== CAPG, Macrophage-capping protein in Macaca mulatta ==

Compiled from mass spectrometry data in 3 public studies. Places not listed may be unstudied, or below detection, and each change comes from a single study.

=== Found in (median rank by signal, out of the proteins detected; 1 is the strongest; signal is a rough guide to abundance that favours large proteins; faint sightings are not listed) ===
  thymus [no. 300 of 6800 (1 study)]
  lung [no. 410 of 6200 (1 study)]
  ileocecum [no. 380 of 5300 (1 study)]
  spleen [no. 460 of 6400 (1 study)]
  skin of back [no. 430 of 5300 (1 study)]
  stomach [no. 570 of 6600 (1 study)]
  cecum [no. 570 of 6500 (1 study)]
  aortic arch [no. 570 of 4800 (1 study)]
  carotid artery [no. 550 of 4500 (1 study)]
  uterus [no. 720 of 4800 (1 study)]
  ovary [no. 700 of 4400 (1 study)]
  thyroid gland [no. 750 of 5000 (1 study)]
  fallopian tube [no. 870 of 6400 (1 study)]
  duodenum [no. 940 of 5900 (1 study)]
  adrenal gland [no. 1200 of 7100 (1 study)]
  seminal plasma [no. 620 of 1600 (1 study)]
  facial skin [no. 920 of 3400 (1 study)]
  femoral vein [no. 910 of 3300 (1 study)]
  kidney [no. 1800 of 5900 (1 study)]
  pancreas [no. 1800 of 5300 (1 study)]
  heart [no. 1500 of 3300 (1 study)]
  liver [no. 1800 of 4900 (1 study)]
  pituitary gland [no. 3000 of 7200 (1 study)]

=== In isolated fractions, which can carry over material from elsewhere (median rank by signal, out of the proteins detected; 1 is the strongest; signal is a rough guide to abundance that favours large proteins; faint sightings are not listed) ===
  amniotic fluid, depleted of abundant proteins [no. 360 of 1300 (1 study)]

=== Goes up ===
  albumin-depleted amniotic fluid from pregnant rhesus macaques; gestation day 110 vs day 85: 1.4-fold (n=7)
  albumin-depleted amniotic fluid from pregnant rhesus macaques; gestation day 135 vs day 85: 1.4-fold (n=7)
  ovary of female rhesus macaques; elderly (23-27 years) vs juvenile (3 years): 2.7-fold (n=4)